**XP_415765.4, malate dehydrogenase, mitochondrial isoform X1, Gallus gallus**

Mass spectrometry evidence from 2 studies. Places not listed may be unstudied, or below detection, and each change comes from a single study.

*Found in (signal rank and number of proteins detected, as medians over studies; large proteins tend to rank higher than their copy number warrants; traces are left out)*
  DF-1 cells: #40 of 2800 (1 study)
  DF-1 cells (Gallus gallus with Infectious bursal disease virus): #45 of 2900 (1 study)
  upper beak epithelium: #300 of 1500 (1 study)
  egg tooth: #310 of 1400 (1 study)